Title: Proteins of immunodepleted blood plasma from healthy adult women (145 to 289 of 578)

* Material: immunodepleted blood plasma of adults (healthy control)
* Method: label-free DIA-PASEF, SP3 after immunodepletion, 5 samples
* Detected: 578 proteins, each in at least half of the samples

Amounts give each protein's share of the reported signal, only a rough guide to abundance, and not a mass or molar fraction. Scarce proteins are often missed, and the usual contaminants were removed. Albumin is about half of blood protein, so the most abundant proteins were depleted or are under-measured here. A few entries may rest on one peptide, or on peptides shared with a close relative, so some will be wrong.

Proteoglycan 4 (PRG4) [Q92954]: 0.044%; Cadherin-5 (CDH5) [P33151]: 0.043%; Fructose-bisphosphate aldolase A (ALDOA) [P04075]: 0.043%; Serum paraoxonase/lactonase 3 (PON3) [Q15166]: 0.042%; Coagulation factor XIII B chain (F13B) [P05160]: 0.042%; Hemoglobin subunit gamma-1 (HBG1) [P69891]: 0.04%; Mannose-binding protein C (MBL2) [P11226]: 0.04%; von Willebrand factor (VWF) [P04275]: 0.039%; Immunoglobulin kappa variable 3D-11 (IGKV3D-11/IGKV3-11) [A0A0A0MRZ8]: 0.039%; Mannan-binding lectin serine protease 1 (MASP1) [P48740]: 0.038%; Mannosyl-oligosaccharide 1,2-alpha-mannosidase IC (MAN1C1) [Q9NR34]: 0.038%; Lysosome-associated membrane glycoprotein 2 (LAMP2) [P13473]: 0.037%; Phospholipid transfer protein (PLTP) [P55058]: 0.037%; Large ribosomal subunit protein eL32 (RPL32) [P62910]: 0.037%.
Hepatocyte growth factor-like protein (MST1) [P26927]: 0.036%; Apolipoprotein C-IV (APOC4) [P55056]: 0.036%; Immunoglobulin kappa variable 3-20 (IGKV3-20) [P01619]: 0.036%; SH2 domain-containing protein 3C (SH2D3C) [Q8N5H7]: 0.035%; Thrombospondin-1 (THBS1) [P07996]: 0.034%; Lipopolysaccharide-binding protein (LBP) [P18428]: 0.033%; Sulfhydryl oxidase 1 (QSOX1) [O00391]: 0.033%; Transforming growth factor-beta-induced protein ig-h3 (TGFBI) [Q15582]: 0.032%; Thyroid hormone receptor-associated protein 3 (THRAP3) [Q9Y2W1]: 0.032%; Carbonic anhydrase 1 (CA1) [P00915]: 0.032%; Vitamin K-dependent protein C (PROC) [P04070]: 0.03%; IgGFc-binding protein (FCGBP) [Q9Y6R7]: 0.03%; Dopamine beta-hydroxylase (DBH) [P09172]: 0.03%; Transmembrane protease serine 11D (TMPRSS11D) [O60235]: 0.03%.
Immunoglobulin J chain (JCHAIN) [P01591]: 0.03%; Transferrin receptor protein 1 (TFRC) [P02786]: 0.029%; Factor VII-activating protease (HABP2) [Q14520]: 0.028%; Tenascin-X (TNXB) [P22105]: 0.027%; Pannexin-2 (PANX2) [Q96RD6]: 0.026%; Interleukin-1 receptor accessory protein (IL1RAP) [Q9NPH3]: 0.025%; Vasorin (VASN) [Q6EMK4]: 0.025%; Immunoglobulin kappa variable 3-15 (IGKV3-15) [P01624]: 0.025%; Lymphatic vessel endothelial hyaluronic acid receptor 1 (LYVE1) [Q9Y5Y7]: 0.024%; Immunoglobulin heavy variable 3-7 (IGHV3-7) [P01780]: 0.023%; Platelet factor 4 variant (PF4V1) [P10720]: 0.023%; Immunoglobulin kappa variable 3D-20 (IGKV3D-20) [A0A0C4DH25]: 0.023%; Histone-lysine N-methyltransferase 2C (KMT2C) [Q8NEZ4]: 0.022%; RNA-binding protein 34 (RBM34) [P42696]: 0.022%.
Properdin (CFP) [P27918]: 0.022%; Vitamin K-dependent protein Z (PROZ) [P22891]: 0.021%; Fat storage-inducing transmembrane protein 1 (FITM1) [A5D6W6]: 0.021%; Apolipoprotein A-II (APOA2) [P02652]: 0.02%; Actin, cytoplasmic 1 (ACTB) [P60709]: 0.02%; Immunoglobulin heavy variable 3-20 (IGHV3-20) [A0A0C4DH32]: 0.02%; CD44 antigen (CD44) [P16070]: 0.02%; Gamma-glutamyl hydrolase (GGH) [Q92820]: 0.02%; Beta-2-microglobulin (B2M) [P61769]: 0.019%; Mannosyl-oligosaccharide 1,2-alpha-mannosidase IA (MAN1A1) [P33908]: 0.019%; Collectin-10 (COLEC10) [Q9Y6Z7]: 0.019%; Cartilage acidic protein 1 (CRTAC1) [Q9NQ79]: 0.019%; Aminopeptidase N (ANPEP) [P15144]: 0.019%; Neural cell adhesion molecule L1-like protein (CHL1) [O00533]: 0.018%.
Apolipoprotein F (APOF) [Q13790]: 0.018%; Scavenger receptor cysteine-rich domain-containing group B protein (SSC4D) [Q8WTU2]: 0.018%; Immunoglobulin heavy variable 3-30 (IGHV3-30/IGHV3-30-5) [P01768]: 0.018%; Complement factor H-related protein 5 (CFHR5) [Q9BXR6]: 0.018%; Plastin-2 (LCP1) [P13796]: 0.018%; Prostaglandin-H2 D-isomerase (PTGDS) [P41222]: 0.017%; Peptidase inhibitor 16 (PI16) [Q6UXB8]: 0.017%; C-reactive protein (CRP) [P02741]: 0.016%; Procollagen C-endopeptidase enhancer 1 (PCOLCE) [Q15113]: 0.016%; Cell surface glycoprotein MUC18 (MCAM) [P43121]: 0.016%; Plexin-D1 (PLXND1) [Q9Y4D7]: 0.016%; Cystatin-C (CST3) [P01034]: 0.015%; Cartilage oligomeric matrix protein (COMP) [P49747]: 0.015%; Complement factor H-related protein 2 (CFHR2) [P36980]: 0.015%.
Amine oxidase [copper-containing] 3 (AOC3) [Q16853]: 0.015%; Prenylcysteine oxidase 1 (PCYOX1) [Q9UHG3]: 0.015%; Low affinity immunoglobulin gamma Fc region receptor III-A (FCGR3A) [P08637]: 0.015%; Thrombospondin-4 (THBS4) [P35443]: 0.015%; Hemoglobin subunit beta (HBB) [P68871]: 0.015%; Neural cell adhesion molecule 1 (NCAM1) [P13591]: 0.014%; Vascular cell adhesion protein 1 (VCAM1) [P19320]: 0.014%; Xaa-Pro dipeptidase (PEPD) [P12955]: 0.014%; ICOS ligand (ICOSLG) [O75144]: 0.014%; Ficolin-2 (FCN2) [Q15485]: 0.014%; Heat shock protein HSP 90-beta (HSP90AB1) [P08238]: 0.014%; Noelin (OLFM1) [Q99784]: 0.013%; Alpha-N-acetylglucosaminidase (NAGLU) [P54802]: 0.013%; Endoplasmic reticulum chaperone BiP (HSPA5) [P11021]: 0.013%.
Probable non-functional immunoglobulin kappa variable 2D-24 (IGKV2D-24/IGKV2-24) [A0A075B6R9]: 0.013%; Basement membrane-specific heparan sulfate proteoglycan core protein (HSPG2) [P98160]: 0.012%; Collagen alpha-3(VI) chain (COL6A3) [P12111]: 0.012%; Immunoglobulin heavy variable 4-34 (IGHV4-34) [P06331]: 0.012%; Endothelial protein C receptor (PROCR) [Q9UNN8]: 0.012%; Out at first protein homolog (OAF) [Q86UD1]: 0.012%; Extracellular superoxide dismutase [Cu-Zn] (SOD3) [P08294]: 0.012%; Collectin-11 (COLEC11) [Q9BWP8]: 0.011%; Carbonic anhydrase 2 (CA2) [P00918]: 0.011%; Immunoglobulin lambda variable 1-47 (IGLV1-47) [P01700]: 0.011%; Receptor-type tyrosine-protein phosphatase gamma (PTPRG) [P23470]: 0.011%; Contactin-1 (CNTN1) [Q12860]: 0.01%; Neuropilin-1 (NRP1) [O14786]: 0.01%; Endoplasmin (HSP90B1) [P14625]: 0.01%.
A disintegrin and metalloproteinase with thrombospondin motifs 13 (ADAMTS13) [Q76LX8]: 0.01%; Di-N-acetylchitobiase (CTBS) [Q01459]: 0.01%; Tenascin (TNC) [P24821]: 0.0099%; Autotaxin (ENPP2) [Q13822]: 0.0095%; Immunoglobulin kappa variable 3D-15 (IGKV3D-15) [A0A087WSY6]: 0.0093%; Serglycin (SRGN) [P10124]: 0.0092%; Alpha-enolase (ENO1) [P06733]: 0.0092%; Catalase (CAT) [P04040]: 0.0092%; Target of Nesh-SH3 (ABI3BP) [Q7Z7G0]: 0.0091%; Serum amyloid A-1 protein (SAA1) [P0DJI8]: 0.0091%; L-lactate dehydrogenase B chain (LDHB) [P07195]: 0.009%; Intercellular adhesion molecule 2 (ICAM2) [P13598]: 0.0087%; Angiogenin (ANG) [P03950]: 0.0086%; Dipeptidyl peptidase 4 (DPP4) [P27487]: 0.0086%.
ADAMTS-like protein 4 (ADAMTSL4) [Q6UY14]: 0.0086%; Collagen alpha-1(I) chain (COL1A1) [P02452]: 0.0085%; Fumarylacetoacetase (FAH) [P16930]: 0.0085%; Multiple inositol polyphosphate phosphatase 1 (MINPP1) [Q9UNW1]: 0.0084%; Plexin domain-containing protein 2 (PLXDC2) [Q6UX71]: 0.0084%; Cell adhesion molecule CEACAM8 (CEACAM8) [P31997]: 0.0083%; Macrophage colony-stimulating factor 1 receptor (CSF1R) [P07333]: 0.0082%; Metalloproteinase inhibitor 1 (TIMP1) [P01033]: 0.0081%; Intercellular adhesion molecule 1 (ICAM1) [P05362]: 0.0081%; N-acetylglucosamine-1-phosphotransferase subunit gamma (GNPTG) [Q9UJJ9]: 0.0081%; ADP-ribosyl cyclase/cyclic ADP-ribose hydrolase 2 (BST1) [Q10588]: 0.008%; Coagulation factor VII (F7) [P08709]: 0.008%; Receptor-type tyrosine-protein phosphatase eta (PTPRJ) [Q12913]: 0.008%; Lysosome-associated membrane glycoprotein 1 (LAMP1) [P11279]: 0.0079%.
Cadherin-13 (CDH13) [P55290]: 0.0078%; SPARC (SPARC) [P09486]: 0.0078%; Complement factor H-related protein 4 (CFHR4) [Q92496]: 0.0077%; Immunoglobulin heavy constant gamma 4 (IGHG4) [P01861]: 0.0076%; Peroxiredoxin-2 (PRDX2) [P32119]: 0.0075%; Collagen alpha-1(XVIII) chain (COL18A1) [P39060]: 0.0075%; Unconventional myosin-XV (MYO15A) [Q9UKN7]: 0.0074%; Serpin A11 (SERPINA11) [Q86U17]: 0.0073%; Multimerin-2 (MMRN2) [Q9H8L6]: 0.0072%; Immunoglobulin heavy variable 3-64D (IGHV3-64D) [A0A0J9YX35]: 0.0071%; Tissue alpha-L-fucosidase (FUCA1) [P04066]: 0.0071%; Bromodomain and PHD finger-containing protein 3 (BRPF3) [Q9ULD4]: 0.007%; Apolipoprotein C-II (APOC2) [P02655]: 0.007%; Heat shock 70 kDa protein 1A (HSPA1A/HSPA1B) [P0DMV8]: 0.007%.
Pantetheinase (VNN1) [O95497]: 0.007%; Inhibin beta C chain (INHBC) [P55103]: 0.0069%; Beta-1,4-glucuronyltransferase 1 (B4GAT1) [O43505]: 0.0068%; Protein S100-A9 (S100A9) [P06702]: 0.0068%; Complement component C1q receptor (CD93) [Q9NPY3]: 0.0067%.